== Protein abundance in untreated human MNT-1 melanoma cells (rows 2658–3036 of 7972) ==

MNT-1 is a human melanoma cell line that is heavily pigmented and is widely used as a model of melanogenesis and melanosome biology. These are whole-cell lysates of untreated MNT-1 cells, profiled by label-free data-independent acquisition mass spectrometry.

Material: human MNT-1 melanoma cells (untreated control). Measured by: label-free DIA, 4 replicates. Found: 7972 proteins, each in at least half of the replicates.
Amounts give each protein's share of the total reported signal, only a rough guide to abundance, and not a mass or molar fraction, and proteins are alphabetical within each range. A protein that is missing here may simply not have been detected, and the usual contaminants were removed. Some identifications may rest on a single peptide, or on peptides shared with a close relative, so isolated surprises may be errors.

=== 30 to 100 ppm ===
* Acetoacetyl-CoA synthetase (AACS)
* Alanyl-tRNA editing protein Aarsd1 (AARSD1)
* Iron-sulfur clusters transporter ABCB7, mitochondrial (ABCB7)
* ATP-binding cassette sub-family D member 1 (ABCD1)
* Acetyl-CoA carboxylase 1 (ACACA)
* Acetyl-coenzyme A synthetase 2-like, mitochondrial (ACSS1)
* ATPase family gene 2 protein homolog A (AFG2A)
* RAC-alpha serine/threonine-protein kinase (AKT1)
* Delta-1-pyrroline-5-carboxylate dehydrogenase, mitochondrial (ALDH4A1)
* Succinate-semialdehyde dehydrogenase, mitochondrial (ALDH5A1)
* Dol-P-Man:Man(5)GlcNAc(2)-PP-Dol alpha-1,3-mannosyltransferase (ALG3)
* Protein angel homolog 2 (ANGEL2)
* Rabankyrin-5 (ANKFY1)
* Ankyrin repeat and KH domain-containing protein 1 (ANKHD1)
* Aprataxin (APTX)
* Rho GTPase-activating protein 12 (ARHGAP12)
* Rho guanine nucleotide exchange factor 2 (ARHGEF2)
* Armadillo repeat-containing protein 10 (ARMC10)
* Armadillo repeat-containing protein 6 (ARMC6)
* Argininosuccinate lyase (ASL)
* Arginyl-tRNA--protein transferase 1 (ATE1)
* Ubiquitin-like modifier-activating enzyme ATG7 (ATG7)
* Atlastin-2 (ATL2)
* BAG family molecular chaperone regulator 1 (BAG1)
* B-cell receptor-associated protein 29 (BCAP29)
* Pre-mRNA-splicing factor SPF27 (BCAS2)
* B-cell lymphoma/leukemia 10 (BCL10)
* Mitochondrial chaperone BCS1 (BCS1L)
* BH3-interacting domain death agonist (BID)
* Bone morphogenetic protein receptor type-2 (BMPR2)
* BCL2/adenovirus E1B 19 kDa protein-interacting protein 2 (BNIP2)
* Bisphosphoglycerate mutase (BPGM)
* Protein BUD31 homolog (BUD31)
* Ester hydrolase C11orf54 (C11orf54)
* Protein C10 (C12orf57)
* Protein C19orf12 (C19orf12)
* Nuclear nucleic acid-binding protein C1D (C1D)
* Uncharacterized protein C6orf47 (C6orf47)
* Splicing factor C9orf78 (C9orf78)
* Coiled-coil and C2 domain-containing protein 1A (CC2D1A)
* Coiled-coil domain-containing protein 12 (CCDC12)
* Coiled-coil domain-containing protein 22 (CCDC22)
* Coiled-coil domain-containing protein 50 (CCDC50)
* Mitochondrial potassium channel (CCDC51)
* CD151 antigen (CD151)
* Tumor necrosis factor receptor superfamily member 5 (CD40)
* Complement decay-accelerating factor (CD55)
* CDK5 regulatory subunit-associated protein 3 (CDK5RAP3)
* Chromatin assembly factor 1 subunit B (CHAF1B)
* Mitochondrial intermembrane space import and assembly protein 40 (CHCHD4)
* Protein cholesin (CHLSN)
* Rab proteins geranylgeranyltransferase component A 1 (CHM)
* CAP-Gly domain-containing linker protein 2 (CLIP2)
* ATP-dependent Clp protease proteolytic subunit, mitochondrial (CLPP)
* N-acylneuraminate cytidylyltransferase (CMAS)
* CCR4-NOT transcription complex subunit 10 (CNOT10)
* Conserved oligomeric Golgi complex subunit 6 (COG6)
* Conserved oligomeric Golgi complex subunit 7 (COG7)
* Serine/threonine-protein phosphatase CPPED1 (CPPED1)
* Carboxypeptidase Q (CPQ)
* Cleavage and polyadenylation specificity factor subunit 2 (CPSF2)
* Carnitine O-palmitoyltransferase 2, mitochondrial (CPT2)
* Crooked neck-like protein 1 (CRNKL1)
* Casein kinase I isoform delta (CSNK1D)
* Lariat debranching enzyme (DBR1)
* DDB1- and CUL4-associated factor 8 (DCAF8)
* N(G),N(G)-dimethylarginine dimethylaminohydrolase 1 (DDAH1)
* ATP-dependent RNA helicase DDX24 (DDX24)
* Deoxyguanosine kinase, mitochondrial (DGUOK)
* Dehydrogenase/reductase SDR family member 7 (DHRS7)
* Pre-mRNA-splicing factor ATP-dependent RNA helicase DHX16 (DHX16)
* ATP-dependent DNA/RNA helicase DHX36 (DHX36)
* Death-inducer obliterator 1 (DIDO1)
* Disco-interacting protein 2 homolog B (DIP2B)
* Exosome complex exonuclease RRP44 (DIS3)
* Disks large homolog 1 (DLG1)
* DnaJ homolog subfamily C member 8 (DNAJC8)
* Diphthine methyl ester synthase (DPH5)
* Dipeptidyl peptidase 2 (DPP7)
* Developmentally-regulated GTP-binding protein 2 (DRG2)
* Dual specificity protein phosphatase 12 (DUSP12)
* Dynein light chain Tctex-type 3 (DYNLT3)
* Proteasome adapter and scaffold protein ECM29 (ECPAS)
* Selenocysteine-specific elongation factor (EEFSEC)
* EH domain-binding protein 1-like protein 1 (EHBP1L1)
* EARP and GARP complex-interacting protein 1 (EIPR1)
* ER membrane protein complex subunit 8 (EMC8)
* ENSEMBL:ENSBTAP00000032840
* Epidermal growth factor receptor kinase substrate 8 (EPS8)
* Endoplasmic reticulum-Golgi intermediate compartment protein 3 (ERGIC3)
* Exocyst complex component 4 (EXOC4)
* Exocyst complex component 5 (EXOC5)
* Exocyst complex component 6B (EXOC6B)
* Exocyst complex component 7 (EXOC7)
* Exosome complex component RRP40 (EXOSC3)
* Exosome complex component RRP46 (EXOSC5)
* Fatty acyl-CoA reductase 1 (FAR1)
* Adrenodoxin, mitochondrial (FDX1)
* Ferrochelatase, mitochondrial (FECH)
* FHF complex subunit HOOK interacting protein 2A (FHIP2A)
* Peptidyl-prolyl cis-trans isomerase FKBP11 (FKBP11)
* Flotillin-2 (FLOT2)
* FLYWCH family member 2 (FLYWCH2)
* Forkhead box protein K1 (FOXK1)
* Tissue alpha-L-fucosidase (FUCA1)
* FUN14 domain-containing protein 2 (FUNDC2)
* UDP-glucose 4-epimerase (GALE)
* Galactokinase (GALK1)
* Polypeptide N-acetylgalactosaminyltransferase 1 (GALNT1)
* Guanidinoacetate N-methyltransferase (GAMT)
* Transcriptional repressor p66-alpha (GATAD2A)
* Transcriptional repressor p66-beta (GATAD2B)
* Golgi-specific brefeldin A-resistance guanine nucleotide exchange factor 1 (GBF1)
* Grancalcin (GCA)
* Gem-associated protein 5 (GEMIN5)
* Golgi to ER traffic protein 4 homolog (GET4)
* GDP-L-fucose synthase (GFUS)
* DNA replication complex GINS protein PSF1 (GINS1)
* DNA replication complex GINS protein PSF2 (GINS2)
* Golgi apparatus protein 1 (GLG1)
* Glutamine synthetase (GLUL)
* Golgin subfamily A member 4 (GOLGA4)
* Golgi phosphoprotein 3-like (GOLPH3L)
* Golgi-associated PDZ and coiled-coil motif-containing protein (GOPC)
* Golgi pH regulator A (GPR89A/GPR89B)
* G protein-regulated inducer of neurite outgrowth 1 (GPRIN1)
* Glycogen synthase kinase-3 alpha (GSK3A)
* General transcription factor IIE subunit 1 (GTF2E1)
* General transcription factor 3C polypeptide 1 (GTF3C1)
* GTP-binding protein 10 (GTPBP10)
* Guanylate kinase (GUK1)
* Intracellular hyaluronan-binding protein 4 (HABP4)
* Histidine--tRNA ligase, mitochondrial (HARS2)
* HCLS1-associated protein X-1 (HAX1)
* 5'-deoxynucleotidase HDDC2 (HDDC2)
* Hepatoma-derived growth factor-related protein 3 (HDGFL3)
* Probable E3 ubiquitin-protein ligase HERC4 (HERC4)
* Protein HGH1 homolog (HGH1)
* Huntingtin-interacting protein 1-related protein (HIP1R)
* HIRA-interacting protein 3 (HIRIP3)
* Interferon-induced protein with tetratricopeptide repeats 5 (IFIT5)
* Intraflagellar transport protein 27 homolog (IFT27)
* Insulin-like growth factor 2 mRNA-binding protein 3 (IGF2BP3)
* Integrator complex subunit 1 (INTS1)
* Integrator complex subunit 13 (INTS13)
* Importin-13 (IPO13)
* E3 ubiquitin-protein ligase Itchy homolog (ITCH)
* Lysine-specific histone demethylase 1A (KDM1A)
* Lysine-specific demethylase 3B (KDM3B)
* Alpha-ketoglutarate dehydrogenase component 4 (KGD4)
* Kinesin-like protein KIF3A (KIF3A)
* Kinesin-associated protein 3 (KIFAP3)
* Mast/stem cell growth factor receptor Kit (KIT)
* Kinesin light chain 1 (KLC1)
* Lysocardiolipin acyltransferase 1 (LCLAT1)
* DNA ligase 1 (LIG1)
* Lysosomal acid lipase/cholesteryl ester hydrolase (LIPA)
* Ligand-dependent nuclear receptor-interacting factor 1 (LRIF1)
* U6 snRNA-associated Sm-like protein LSm1 (LSM1)
* Lanosterol synthase (LSS)
* Putative RNA-binding protein Luc7-like 1 (LUC7L)
* Complex III assembly factor LYRM7 (LYRM7)
* E3 ubiquitin-protein transferase MAEA (MAEA)
* Dual specificity mitogen-activated protein kinase kinase 6 (MAP2K6)
* MAP7 domain-containing protein 2 (MAP7D2)
* Microtubule-associated protein RP/EB family member 2 (MAPRE2)
* Serine/threonine-protein kinase MARK2 (MARK2)
* Acyl-coenzyme A thioesterase MBLAC2 (MBLAC2)
* Mediator of RNA polymerase II transcription subunit 15 (MED15)
* Protein MEMO1 (MEMO1)
* 7SK snRNA methylphosphate capping enzyme (MEPCE)
* RNA N(6)-adenosine-methyltransferase METTL16 (METTL16)
* tRNA N(3)-cytidine methyltransferase METTL2B (METTL2B)
* Mitochondrial fission factor (MFF)
* Methylated-DNA--protein-cysteine methyltransferase (MGMT)
* Mitochondrial ribosome and complex I assembly factor AltMIEF1 (MIEF1)
* Myeloid leukemia factor 2 (MLF2)
* Mortality factor 4-like protein 1 (MORF4L1)
* Mortality factor 4-like protein 2 (MORF4L2)
* Helicase MOV-10 (MOV10)
* Mannose-6-phosphate isomerase (MPI)
* Myosin phosphatase Rho-interacting protein (MPRIP)
* Methylthioribose-1-phosphate isomerase (MRI1)
* Large ribosomal subunit protein uL16m (MRPL16)
* Large ribosomal subunit protein uL18m (MRPL18)
* Large ribosomal subunit protein bL21m (MRPL21)
* Large ribosomal subunit protein mL55 (MRPL55)
* Small ribosomal subunit protein uS15m (MRPS15)
* Large ribosomal subunit protein mL66 (MRPS18A)
* Small ribosomal subunit protein mS40 (MRPS18B)
* Small ribosomal subunit protein mS31 (MRPS31)
* Small ribosomal subunit protein mS33 (MRPS33)
* Ribosome-recycling factor, mitochondrial (MRRF)
* ATP synthase F(0) complex subunit 8 (MT-ATP8)
* Cytochrome b (MT-CYB)
* Mitochondrial carrier homolog 1 (MTCH1)
* Monofunctional C1-tetrahydrofolate synthase, mitochondrial (MTHFD1L)
* 5-formyltetrahydrofolate cyclo-ligase (MTHFS)
* Nucleus accumbens-associated protein 1 (NACC1)
* Nibrin (NBN)
* Protein NDRG2 (NDRG2)
* NADH dehydrogenase [ubiquinone] flavoprotein 3, mitochondrial (NDUFV3)
* E3 ubiquitin-protein ligase NEDD4-like (NEDD4L)
* NFATC2-interacting protein (NFATC2IP)
* NFU1 iron-sulfur cluster scaffold homolog, mitochondrial (NFU1)
* Na(+)/H(+) exchange regulatory cofactor NHE-RF1 (NHERF1)
* Neurolysin, mitochondrial (NLN)
* Nucleoside diphosphate kinase, mitochondrial (NME4)
* Nucleolar protein 6 (NOL6)
* Polynucleotide 5'-hydroxyl-kinase NOL9 (NOL9)
* Nucleolar and coiled-body phosphoprotein 1 (NOLC1)
* Neuroplastin (NPTN)
* 5'-nucleotidase domain-containing protein 3 (NT5DC3)
* NEDD8 ultimate buster 1 (NUB1)
* Acyl-coenzyme A diphosphatase NUDT19 (NUDT19)
* Bis(5'-nucleosyl)-tetraphosphatase [asymmetrical] (NUDT2)
* Diphosphoinositol polyphosphate phosphohydrolase 1 (NUDT3)
* Nucleoporin NUP188 (NUP188)
* Nuclear pore complex protein Nup214 (NUP214)
* Nucleoporin Nup43 (NUP43)
* Nucleoredoxin (NXN)
* P protein (OCA2)
* OCIA domain-containing protein 2 (OCIAD2)
* Esterase OVCA2 (OVCA2)
* Proteasomal ATPase-associated factor 1 (PAAF1)
* Protein PALS2 (PALS2)
* Poly(A) polymerase alpha (PAPOLA)
* Poly(A)-specific ribonuclease PARN (PARN)
* Pre-B-cell leukemia transcription factor-interacting protein 1 (PBXIP1)
* Pyruvate carboxylase, mitochondrial (PC)
* Protein RRP5 homolog (PDCD11)
* [Pyruvate dehydrogenase (acetyl-transferring)] kinase isozyme 3, mitochondrial (PDK3)
* Geranylgeranyl transferase type-1 subunit beta (PGGT1B)
* Phosphoglycerate kinase 2 (PGK2)
* Phosphorylase b kinase regulatory subunit alpha, liver isoform (PHKA2)
* GPI-anchor transamidase component PIGU (PIGU)
* PIH1 domain-containing protein 1 (PIH1D1)
* Phosphatidylinositol 3-kinase regulatory subunit alpha (PIK3R1)
* Phospholipase A-2-activating protein (PLAA)
* Myelin proteolipid protein (PLP1)
* Pogo transposable element with ZNF domain (POGZ)
* Amidophosphoribosyltransferase (PPAT)
* Peptidyl-prolyl cis-trans isomerase-like 1 (PPIL1)
* Protein phosphatase 1B (PPM1B)
* Protein phosphatase 1 regulatory subunit 3D (PPP1R3D)
* Serine/threonine-protein phosphatase 4 regulatory subunit 3A (PPP4R3A)
* Peroxiredoxin-2 (PRDX2)
* DNA primase large subunit (PRIM2)
* 5'-AMP-activated protein kinase subunit gamma-1 (PRKAG1)
* Protein arginine N-methyltransferase 3 (PRMT3)
* U4/U6 small nuclear ribonucleoprotein Prp31 (PRPF31)
* Pre-mRNA-splicing factor 38A (PRPF38A)
* Protein PRRC2A (PRRC2A)
* Exopolyphosphatase PRUNE1 (PRUNE1)
* Tyrosine-protein phosphatase non-receptor type 9 (PTPN9)
* PX domain-containing protein kinase-like protein (PXK)
* Pyrroline-5-carboxylate reductase 2 (PYCR2)
* Partner of Y14 and mago (PYM1)
* Uncharacterized protein FLJ45252 (Q6ZSR9)
* Queuine tRNA-ribosyltransferase catalytic subunit 1 (QTRT1)
* Ras-related protein Rab-24 (RAB24)
* Rab3 GTPase-activating protein non-catalytic subunit (RAB3GAP2)
* Guanine nucleotide exchange factor for Rab-3A (RAB3IL1)
* Rab GTPase-activating protein 1 (RABGAP1)
* Rab-like protein 3 (RABL3)
* Ras association domain-containing protein 8 (RASSF8)
* RNA-binding protein 15 (RBM15)
* Transcription factor p65 (RELA)
* Replication factor C subunit 3 (RFC3)
* Regulator of microtubule dynamics protein 1 (RMDN1)
* E3 ubiquitin-protein transferase RMND5A (RMND5A)
* Ribonuclease H2 subunit A (RNASEH2A)
* E3 ubiquitin-protein ligase RNF181 (RNF181)
* E3 ubiquitin-protein ligase BRE1A (RNF20)
* E3 ubiquitin-protein ligase RNF25 (RNF25)
* Replication protein A 32 kDa subunit (RPA2)
* RNA polymerase II-associated protein 3 (RPAP3)
* Ribosome production factor 2 homolog (RPF2)
* Large ribosomal subunit protein eL43 (RPL37A)
* Regulation of nuclear pre-mRNA domain-containing protein 1A (RPRD1A)
* Ribosomal RNA processing protein 1 homolog B (RRP1B)
* Replication termination factor 2 (RTF2)
* Retrotransposon Gag-like protein 8C (RTL8C)
* RUS family member 1 (RUSF1)
* U4/U6.U5 tri-snRNP-associated protein 1 (SART1)
* Myotubularin-related protein 5 (SBF1)
* SR-related and CTD-associated factor 4 (SCAF4)
* Succinate dehydrogenase [ubiquinone] cytochrome b small subunit, mitochondrial (SDHD)
* Serine dehydratase-like (SDSL)
* Signal peptidase complex catalytic subunit SEC11C (SEC11C)
* Protein transport protein Sec61 subunit gamma (SEC61G)
* Nucleoporin SEH1 (SEH1L)
* Sideroflexin-2 (SFXN2)
* SHC SH2 domain-binding protein 1 (SHCBP1)
* Serine hydroxymethyltransferase, cytosolic (SHMT1)
* Thiamine transporter 1 (SLC19A2)
* Solute carrier family 25 member 44 (SLC25A44)
* High affinity copper uptake protein 1 (SLC31A1)
* Kanadaptin (SLC4A1AP)
* Anion exchange protein 2 (SLC4A2)
* Cystine/glutamate transporter (SLC7A11)
* Sodium/hydrogen exchanger 6 (SLC9A6)
* Ribosome biogenesis protein SLX9 homolog (SLX9)
* SWI/SNF-related matrix-associated actin-dependent regulator of chromatin subfamily D member 2 (SMARCD2)
* Survival motor neuron protein (SMN1)
* Survival of motor neuron-related-splicing factor 30 (SMNDC1)
* Protein-lysine N-trimethyltransferase SMYD5 (SMYD5)
* Synaptosomal-associated protein 29 (SNAP29)
* Serine palmitoyltransferase 1 (SPTLC1)
* Signal recognition particle receptor subunit alpha (SRPRA)
* Serine racemase (SRR)
* Translocon-associated protein subunit gamma (SSR3)
* Suppressor of tumorigenicity 7 protein (ST7)
* Cohesin subunit SA-2 (STAG2)
* STAM-binding protein (STAMBP)
* Signal transducer and activator of transcription 2 (STAT2)
* Syntaxin-12 (STX12)
* Syntaxin-3 (STX3)
* Syntaxin-4 (STX4)
* ATP-dependent RNA helicase SUPV3L1, mitochondrial (SUPV3L1)
* E3 ubiquitin-protein ligase synoviolin (SYVN1)
* Threonine--tRNA ligase 2, cytoplasmic (TARS3)
* TBC1 domain family member 13 (TBC1D13)
* TBC1 domain family member 9B (TBC1D9B)
* Serine/threonine-protein kinase TBK1 (TBK1)
* FAST kinase domain-containing protein 4 (TBRG4)
* Transcription elongation regulator 1 (TCERG1)
* Telomeric repeat-binding factor 2-interacting protein 1 (TERF2IP)
* Transcription factor AP-2-alpha (TFAP2A)
* Dimethyladenosine transferase 2, mitochondrial (TFB2M)
* tRNA (32-2'-O)-methyltransferase regulator THADA (THADA)
* Mitochondrial import inner membrane translocase subunit Tim22 (TIMM22)
* Mitochondrial import inner membrane translocase subunit Tim9 (TIMM9)
* Translation machinery-associated protein 7 (TMA7)
* Transmembrane protein 106B (TMEM106B)
* Porimin (TMEM123)
* Transmembrane protein 160 (TMEM160)
* Transmembrane protein 164 (TMEM164)
* Transportin-2 (TNPO2)
* TOM1-like protein 1 (TOM1L1)
* Torsin-1A (TOR1A)
* Torsin-1A-interacting protein 2 (TOR1AIP2)
* Quinone oxidoreductase PIG3 (TP53I3)
* Tripartite motif-containing protein 3 (TRIM3)
* Triple functional domain protein (TRIO)
* tRNA (adenine(58)-N(1))-methyltransferase non-catalytic subunit TRM6 (TRMT6)
* Pseudouridylate synthase TRUB1 (TRUB1)
* tRNA-splicing endonuclease subunit Sen15 (TSEN15)
* Tumor susceptibility gene 101 protein (TSG101)
* Translin (TSN)
* Gamma-tubulin complex component 2 (TUBGCP2)
* Ubiquitin-conjugating enzyme E2 D1 (UBE2D1/UBE2D4)
* Ubiquitin-conjugating enzyme E2 variant 2 (UBE2V2)
* Ubiquitin-like protein 4A (UBL4A)
* Ubiquitin-conjugating enzyme E2 variant 3 (UEVLD)
* UDP-glucose 6-dehydrogenase (UGDH)
* E3 ubiquitin-protein ligase UHRF1 (UHRF1)
* Serine/threonine-protein kinase ULK3 (ULK3)
* Ubiquinol-cytochrome c reductase complex assembly factor 1 (UQCC1)
* Nucleolar pre-ribosomal-associated protein 1 (URB1)
* Ubiquitin carboxyl-terminal hydrolase 47 (USP47)
* Ubiquitin carboxyl-terminal hydrolase 8 (USP8)
* Vacuole membrane protein 1 (VMP1)
* Intermembrane lipid transfer protein VPS13C (VPS13C)
* Vacuolar protein sorting-associated protein 16 homolog (VPS16)
* WAS protein family homolog 6 (WASH6P)
* WASH complex subunit 2A (WASHC2A)
* WD repeat-containing protein 11 (WDR11)
* WD repeat-containing protein 3 (WDR3)
* Pre-mRNA-splicing factor SYF1 (XAB2)
* Protein YIF1B (YIF1B)
* Protein YIPF4 (YIPF4)
* Protein archease (ZBTB8OS)
* Zinc finger CCCH-type antiviral protein 1 (ZC3HAV1)
* Zinc finger protein-like 1 (ZFPL1)
* Abscission/NoCut checkpoint regulator (ZFYVE19)
* E3 ubiquitin-protein ligase ZNF598 (ZNF598)
* Cytoplasmic 60S subunit biogenesis factor ZNF622 (ZNF622)
* Zinc finger protein ZPR1 (ZPR1)